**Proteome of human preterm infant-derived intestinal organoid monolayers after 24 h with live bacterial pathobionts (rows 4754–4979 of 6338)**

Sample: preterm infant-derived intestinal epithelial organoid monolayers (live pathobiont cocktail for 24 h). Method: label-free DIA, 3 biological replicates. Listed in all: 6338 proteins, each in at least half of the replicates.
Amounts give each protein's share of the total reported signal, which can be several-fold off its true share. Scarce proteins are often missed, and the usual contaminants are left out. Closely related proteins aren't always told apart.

| gene name | description | abundance (ppm) | found in |
| --- | --- | --- | --- |
| CCDC28A | Coiled-coil domain-containing protein 28A | 5.3 | 3/3 |
| CMIP | C-Maf-inducing protein | 5.3 | 3/3 |
| NGLY1 | Peptide-N(4)-(N-acetyl-beta-glucosaminyl)asparagine amidase | 5.3 | 3/3 |
| CHD2 | Chromodomain-helicase-DNA-binding protein 2 | 5.3 | 3/3 |
| ERBB2 | Receptor tyrosine-protein kinase erbB-2 | 5.3 | 3/3 |
| POLR2L | DNA-directed RNA polymerases I, II, and III subunit RPABC5 | 5.3 | 3/3 |
| BLOC1S6 | Biogenesis of lysosome-related organelles complex 1 subunit 6 | 5.3 | 3/3 |
| LPIN3 | Phosphatidate phosphatase LPIN3 | 5.3 | 3/3 |
| FHIP1B | FHF complex subunit HOOK-interacting protein 1B | 5.3 | 3/3 |
| MRM3 | rRNA methyltransferase 3, mitochondrial | 5.3 | 3/3 |
| INPPL1 | Phosphatidylinositol 3,4,5-trisphosphate 5-phosphatase 2 | 5.3 | 3/3 |
| MALRD1 | MAM and LDL-receptor class A domain-containing protein 1 | 5.2 | 3/3 |
| MARVELD2 | MARVEL domain-containing protein 2 | 5.2 | 3/3 |
| RPL26L1 | Ribosomal protein uL24-like | 5.2 | 3/3 |
| MEST | Mesoderm-specific transcript homolog protein | 5.2 | 3/3 |
| WTAP | Pre-mRNA-splicing regulator WTAP | 5.2 | 3/3 |
| RPTOR | Regulatory-associated protein of mTOR | 5.2 | 3/3 |
| BCL2L14 | Apoptosis facilitator Bcl-2-like protein 14 | 5.2 | 3/3 |
| RPP30 | Ribonuclease P protein subunit p30 | 5.2 | 3/3 |
| TRIP4 | Activating signal cointegrator 1 | 5.2 | 3/3 |
| RIGI | Antiviral innate immune response receptor RIG-I | 5.2 | 3/3 |
| PARVA | Alpha-parvin | 5.2 | 3/3 |
| GOLGA1 | Golgin subfamily A member 1 | 5.2 | 3/3 |
| HMGN4 | High mobility group nucleosome-binding domain-containing protein 4 | 5.2 | 3/3 |
| ACAD11 | Acyl-CoA dehydrogenase family member 11 | 5.2 | 3/3 |
| HIF1AN | Hypoxia-inducible factor 1-alpha inhibitor | 5.2 | 3/3 |
| URGCP | Up-regulator of cell proliferation | 5.2 | 3/3 |
| TATDN3 | Deoxyribonuclease TATDN3 | 5.2 | 3/3 |
| AKAP10 | A-kinase anchor protein 10, mitochondrial | 5.2 | 3/3 |
| BAZ1B | Tyrosine-protein kinase BAZ1B | 5.2 | 3/3 |
| NME6 | Nucleoside diphosphate kinase 6 | 5.2 | 3/3 |
| CCDC68 | Coiled-coil domain-containing protein 68 | 5.1 | 3/3 |
| ARID1B | AT-rich interactive domain-containing protein 1B | 5.1 | 3/3 |
| SETD7 | Histone-lysine N-methyltransferase SETD7 | 5.1 | 3/3 |
| LAGE3 | EKC/KEOPS complex subunit LAGE3 | 5.1 | 3/3 |
| MT1G | Metallothionein-1G | 5.1 | 3/3 |
| HECA | Headcase protein homolog | 5.1 | 3/3 |
| LMBRD2 | G-protein coupled receptor-associated protein LMBRD2 | 5.1 | 3/3 |
| RBM26 | RNA-binding protein 26 | 5.1 | 3/3 |
| IRF2BP1 | Interferon regulatory factor 2-binding protein 1 | 5.1 | 3/3 |
| WNK1 | Serine/threonine-protein kinase WNK1 | 5.1 | 3/3 |
| LIPH | Lipase member H | 5.1 | 3/3 |
| OAS3 | 2'-5'-oligoadenylate synthase 3 | 5.1 | 3/3 |
| MCM4 | DNA replication licensing factor MCM4 | 5.1 | 3/3 |
| TRABD | TraB domain-containing protein | 5.1 | 3/3 |
| IBTK | Inhibitor of Bruton tyrosine kinase | 5.1 | 3/3 |
| BCAS1 | Breast carcinoma-amplified sequence 1 | 5.1 | 3/3 |
| PEX13 | Peroxisomal membrane protein PEX13 | 5.1 | 3/3 |
| MCMBP | Mini-chromosome maintenance complex-binding protein | 5.1 | 3/3 |
| SENP3 | Sentrin-specific protease 3 | 5.1 | 3/3 |
| MCL1 | Induced myeloid leukemia cell differentiation protein Mcl-1 | 5.1 | 3/3 |
| USP3 | Ubiquitin carboxyl-terminal hydrolase 3 | 5.1 | 3/3 |
| PROCR | Endothelial protein C receptor | 5.1 | 3/3 |
| SAG | S-arrestin | 5.1 | 2/3 |
| BCAP29 | B-cell receptor-associated protein 29 | 5.1 | 3/3 |
| GRB10 | Growth factor receptor-bound protein 10 | 5.1 | 3/3 |
| KCNAB2 | Voltage-gated potassium channel subunit beta-2 | 5.1 | 3/3 |
| SLC12A2 | Solute carrier family 12 member 2 | 5.1 | 3/3 |
| RBFOX2 | RNA binding protein fox-1 homolog 2 | 5.1 | 3/3 |
| ADNP | Activity-dependent neuroprotector homeobox protein | 5.1 | 3/3 |
| CDC34 | Ubiquitin-conjugating enzyme E2 R1 | 5.1 | 3/3 |
| SGK3 | Serine/threonine-protein kinase Sgk3 | 5.1 | 3/3 |
| ANKRD54 | Ankyrin repeat domain-containing protein 54 | 5.1 | 3/3 |
| NOL9 | Polynucleotide 5'-hydroxyl-kinase NOL9 | 5.1 | 3/3 |
| KPNA1 | Importin subunit alpha-5 | 5.1 | 3/3 |
| FAT1 | Protocadherin Fat 1 | 5.1 | 3/3 |
| SRR | Serine racemase | 5 | 3/3 |
| FBXO3 | F-box only protein 3 | 5 | 3/3 |
| PDLIM7 | PDZ and LIM domain protein 7 | 5 | 3/3 |
| SOAT2 | Sterol O-acyltransferase 2 | 5 | 3/3 |
| MRPS18C | Small ribosomal subunit protein bS18m | 5 | 3/3 |
| RINT1 | RAD50-interacting protein 1 | 5 | 3/3 |
| XYLB | Xylulose kinase | 5 | 3/3 |
| AKT1S1 | Proline-rich AKT1 substrate 1 | 5 | 3/3 |
| JMJD7 | Bifunctional peptidase and (3S)-lysyl hydroxylase JMJD7 | 5 | 3/3 |
| PIK3CA | Phosphatidylinositol 4,5-bisphosphate 3-kinase catalytic subunit alpha isoform | 5 | 3/3 |
| TMEM82 | Transmembrane protein 82 | 5 | 3/3 |
| FAR1 | Fatty acyl-CoA reductase 1 | 5 | 3/3 |
| SCD5 | Stearoyl-CoA desaturase 5 | 5 | 3/3 |
| PHETA1 | Sesquipedalian-1 | 5 | 3/3 |
| ZNF808 | Zinc finger protein 808 | 5 | 3/3 |
| VTI1B | Vesicle transport through interaction with t-SNAREs homolog 1B | 5 | 3/3 |
| COL6A1 | Collagen alpha-1(VI) chain | 5 | 3/3 |
| GOPC | Golgi-associated PDZ and coiled-coil motif-containing protein | 5 | 3/3 |
| CTU2 | Cytoplasmic tRNA 2-thiolation protein 2 | 5 | 3/3 |
| MOCS2 | Molybdopterin synthase catalytic subunit | 5 | 3/3 |
| H1-3 | Histone H1.3 | 5 | 3/3 |
| INPP5K | Inositol polyphosphate 5-phosphatase K | 5 | 3/3 |
| XRCC1 | DNA repair protein XRCC1 | 5 | 3/3 |
| EARS2 | Nondiscriminating glutamyl-tRNA synthetase EARS2, mitochondrial | 5 | 3/3 |
| PPP2R2D | Serine/threonine-protein phosphatase 2A 55 kDa regulatory subunit B delta isoform | 5 | 3/3 |
| NCOA5 | Nuclear receptor coactivator 5 | 5 | 3/3 |
| NFATC2IP | NFATC2-interacting protein | 4.9 | 2/3 |
| PAF1 | RNA polymerase II-associated factor 1 homolog | 4.9 | 3/3 |
| AKAP8 | A-kinase anchor protein 8 | 4.9 | 3/3 |
| FYCO1 | FYVE and coiled-coil domain-containing protein 1 | 4.9 | 3/3 |
| RELB | Transcription factor RelB | 4.9 | 3/3 |
| GEMIN4 | Gem-associated protein 4 | 4.9 | 3/3 |
| DDHD2 | Triacylglycerol hydrolase DDHD2 | 4.9 | 3/3 |
| TMEM222 | Transmembrane protein 222 | 4.9 | 3/3 |
| RPP14 | Ribonuclease P protein subunit p14 | 4.9 | 3/3 |
| EIF2D | Eukaryotic translation initiation factor 2D | 4.9 | 3/3 |
| GLE1 | mRNA export factor GLE1 | 4.9 | 3/3 |
| TANGO2 | Transport and Golgi organization protein 2 homolog | 4.9 | 3/3 |
| ADGRF1 | Adhesion G-protein coupled receptor F1 | 4.9 | 3/3 |
| TAB3 | TGF-beta-activated kinase 1 and MAP3K7-binding protein 3 | 4.9 | 3/3 |
| POLD1 | DNA polymerase delta catalytic subunit | 4.9 | 3/3 |
| AP5Z1 | AP-5 complex subunit zeta-1 | 4.9 | 3/3 |
| DMAC2 | Distal membrane-arm assembly complex protein 2 | 4.9 | 3/3 |
| AQR | RNA helicase aquarius | 4.9 | 3/3 |
| DDX41 | Probable ATP-dependent RNA helicase DDX41 | 4.9 | 3/3 |
| RFK | Riboflavin kinase | 4.9 | 3/3 |
| RCOR3/RCOR1 | REST corepressor 3 | 4.8 | 3/3 |
| SRPK1 | SRSF protein kinase 1 | 4.8 | 3/3 |
| LDLRAP1 | Low density lipoprotein receptor adapter protein 1 | 4.8 | 3/3 |
| DIS3L2 | DIS3-like exonuclease 2 | 4.8 | 3/3 |
| BICDL2 | BICD family-like cargo adapter 2 | 4.8 | 3/3 |
| WAPL | Wings apart-like protein homolog | 4.8 | 3/3 |
| DIP2A | Disco-interacting protein 2 homolog A | 4.8 | 3/3 |
| FLCN | Folliculin | 4.8 | 3/3 |
| PIR | Pirin | 4.8 | 3/3 |
| CDC40 | Pre-mRNA-processing factor 17 | 4.8 | 3/3 |
| EVI5 | Ecotropic viral integration site 5 protein homolog | 4.8 | 3/3 |
| SCAF1 | Splicing factor, arginine/serine-rich 19 | 4.8 | 3/3 |
| TPRKB | EKC/KEOPS complex subunit TPRKB | 4.8 | 3/3 |
| GRAMD4 | GRAM domain-containing protein 4 | 4.8 | 3/3 |
| SBF2 | Myotubularin-related protein 13 | 4.8 | 3/3 |
| EXOSC10 | Exosome complex component 10 | 4.8 | 3/3 |
| BRIX1 | Ribosome biogenesis protein BRX1 homolog | 4.8 | 3/3 |
| DNAJC21 | DnaJ homolog subfamily C member 21 | 4.8 | 3/3 |
| MAFK | Transcription factor MafK | 4.8 | 3/3 |
| RNF20 | E3 ubiquitin-protein ligase BRE1A | 4.8 | 3/3 |
| DNTTIP1 | Deoxynucleotidyltransferase terminal-interacting protein 1 | 4.8 | 3/3 |
| SLC12A9 | Solute carrier family 12 member 9 | 4.8 | 3/3 |
| DOHH | Deoxyhypusine hydroxylase | 4.8 | 3/3 |
| SLC27A3 | Long-chain fatty acid transport protein 3 | 4.8 | 3/3 |
| POLG | DNA polymerase subunit gamma-1 | 4.8 | 3/3 |
| CCDC120 | Coiled-coil domain-containing protein 120 | 4.7 | 3/3 |
| WDR12 | Ribosome biogenesis protein WDR12 | 4.7 | 3/3 |
| SLC25A42 | Mitochondrial coenzyme A transporter SLC25A42 | 4.7 | 3/3 |
| PLD2 | Phospholipase D2 | 4.7 | 3/3 |
| TMEM51 | Transmembrane protein 51 | 4.7 | 3/3 |
| NOP9 | Nucleolar protein 9 | 4.7 | 3/3 |
| CCNT1 | Cyclin-T1 | 4.7 | 3/3 |
| CYP4F2 | Cytochrome P450 4F2 | 4.7 | 3/3 |
| PAOX | Peroxisomal N(1)-acetyl-spermine/spermidine oxidase | 4.7 | 3/3 |
| MAEA | E3 ubiquitin-protein transferase MAEA | 4.7 | 3/3 |
| MAPK8IP3 | C-Jun-amino-terminal kinase-interacting protein 3 | 4.7 | 3/3 |
| ITGB8 | Integrin beta-8 | 4.7 | 3/3 |
| VIRMA | Protein virilizer homolog | 4.7 | 3/3 |
| QSOX2 | Sulfhydryl oxidase 2 | 4.7 | 3/3 |
| ANKLE2 | Ankyrin repeat and LEM domain-containing protein 2 | 4.7 | 3/3 |
| MFSD9 | Major facilitator superfamily domain-containing protein 9 | 4.7 | 3/3 |
| PPP1R14B | Protein phosphatase 1 regulatory subunit 14B | 4.7 | 3/3 |
| WWC1 | Protein KIBRA | 4.7 | 3/3 |
| USP16 | Ubiquitin carboxyl-terminal hydrolase 16 | 4.7 | 3/3 |
| ATP9A | Probable phospholipid-transporting ATPase IIA | 4.7 | 3/3 |
| TNFAIP2 | Tumor necrosis factor alpha-induced protein 2 | 4.7 | 3/3 |
| RRP9 | U3 small nucleolar RNA-interacting protein 2 | 4.7 | 3/3 |
| PGS1 | CDP-diacylglycerol--glycerol-3-phosphate 3-phosphatidyltransferase, mitochondrial | 4.7 | 3/3 |
| CENPA | Histone H3-like centromeric protein A | 4.7 | 3/3 |
| PROSER2 | Proline and serine-rich protein 2 | 4.7 | 3/3 |
| RSBN1 | Lysine-specific demethylase 9 | 4.7 | 3/3 |
| MIDEAS | Mitotic deacetylase-associated SANT domain protein | 4.7 | 3/3 |
| CD2BP2 | CD2 antigen cytoplasmic tail-binding protein 2 | 4.7 | 3/3 |
| PIH1D1 | PIH1 domain-containing protein 1 | 4.7 | 3/3 |
| EXOSC7 | Exosome complex component RRP42 | 4.6 | 3/3 |
| JUND | Transcription factor JunD | 4.6 | 3/3 |
| DAG1 | Dystroglycan 1 | 4.6 | 3/3 |
| CLCN2 | Chloride channel protein 2 | 4.6 | 3/3 |
| CPNE2 | Copine-2 | 4.6 | 3/3 |
| SAMD4B | Protein Smaug homolog 2 | 4.6 | 3/3 |
| TCF25 | Ribosome quality control complex subunit TCF25 | 4.6 | 3/3 |
| NRBF2 | Nuclear receptor-binding factor 2 | 4.6 | 3/3 |
| MED17 | Mediator of RNA polymerase II transcription subunit 17 | 4.6 | 3/3 |
| RPAP1 | RNA polymerase II-associated protein 1 | 4.6 | 3/3 |
| ERC1 | ELKS/Rab6-interacting/CAST family member 1 | 4.6 | 3/3 |
| XPO5 | Exportin-5 | 4.6 | 3/3 |
| PHF6 | PHD finger protein 6 | 4.6 | 3/3 |
| EIF4E2 | Eukaryotic translation initiation factor 4E type 2 | 4.6 | 3/3 |
| WIZ | Protein Wiz | 4.6 | 3/3 |
| SRA1 | Steroid receptor RNA activator 1 | 4.6 | 3/3 |
| ARHGAP45 | Rho GTPase-activating protein 45 | 4.6 | 3/3 |
| EXOSC5 | Exosome complex component RRP46 | 4.6 | 3/3 |
| UNC93B1 | Protein unc-93 homolog B1 | 4.6 | 3/3 |
| RUNDC1 | RUN domain-containing protein 1 | 4.6 | 3/3 |
| ZNF598 | E3 ubiquitin-protein ligase ZNF598 | 4.6 | 3/3 |
| HSDL1 | Inactive hydroxysteroid dehydrogenase-like protein 1 | 4.6 | 3/3 |
| MFSD6 | Major facilitator superfamily domain-containing protein 6 | 4.6 | 3/3 |
| HYPK | Huntingtin-interacting protein K | 4.6 | 3/3 |
| FAS | Tumor necrosis factor receptor superfamily member 6 | 4.6 | 3/3 |
| MTMR6 | Phosphatidylinositol-3,5-bisphosphate 3-phosphatase MTMR6 | 4.6 | 3/3 |
| EPHB2 | Ephrin type-B receptor 2 | 4.6 | 3/3 |
| BUD13 | BUD13 homolog | 4.6 | 3/3 |
| ASB9 | Ankyrin repeat and SOCS box protein 9 | 4.6 | 3/3 |
| CLDN23 | Claudin-23 | 4.6 | 3/3 |
| TOE1 | Target of EGR1 protein 1 | 4.6 | 3/3 |
| KDM4C | Lysine-specific demethylase 4C | 4.6 | 3/3 |
| ATP2B2 | Plasma membrane calcium-transporting ATPase 2 | 4.6 | 3/3 |
| SH3RF1 | E3 ubiquitin-protein ligase SH3RF1 | 4.5 | 3/3 |
| POMGNT2 | Protein O-linked-mannose beta-1,4-N-acetylglucosaminyltransferase 2 | 4.5 | 3/3 |
| NOMO2 | BOS complex subunit NOMO2 | 4.5 | 3/3 |
| DMGDH | Dimethylglycine dehydrogenase, mitochondrial | 4.5 | 3/3 |
| POM121 | Nuclear envelope pore membrane protein POM 121 | 4.5 | 3/3 |
| TSC2 | Tuberin | 4.5 | 3/3 |
| SMNDC1 | Survival of motor neuron-related-splicing factor 30 | 4.5 | 3/3 |
| MAP2K7 | Dual specificity mitogen-activated protein kinase kinase 7 | 4.5 | 3/3 |
| ZER1 | Protein zer-1 homolog | 4.5 | 3/3 |
| FAM20B | Glycosaminoglycan xylosylkinase | 4.5 | 3/3 |
| SH2D4A | SH2 domain-containing protein 4A | 4.5 | 3/3 |
| ARL5A | ADP-ribosylation factor-like protein 5A | 4.5 | 3/3 |
| SETD1A | Histone-lysine N-methyltransferase SETD1A | 4.5 | 3/3 |
| RABEP2 | Rab GTPase-binding effector protein 2 | 4.5 | 3/3 |
| TRIM32 | E3 ubiquitin-protein ligase TRIM32 | 4.5 | 3/3 |
| IREB2 | Iron-responsive element-binding protein 2 | 4.5 | 3/3 |
| TMEM192 | Transmembrane protein 192 | 4.5 | 3/3 |
| CLPB | Mitochondrial disaggregase | 4.5 | 3/3 |
| DGKQ | Diacylglycerol kinase theta | 4.5 | 3/3 |
| PLEKHS1 | Pleckstrin homology domain-containing family S member 1 | 4.5 | 3/3 |
| SAV1 | Protein salvador homolog 1 | 4.5 | 3/3 |
| DEF6 | Differentially expressed in FDCP 6 homolog | 4.5 | 3/3 |
| MAK16 | Protein MAK16 homolog | 4.5 | 3/3 |
| STRIP2 | Striatin-interacting protein 2 | 4.5 | 3/3 |
| MGME1 | Mitochondrial genome maintenance exonuclease 1 | 4.5 | 3/3 |
| BYSL | Bystin | 4.5 | 3/3 |
| RSRC2 | Arginine/serine-rich coiled-coil protein 2 | 4.5 | 3/3 |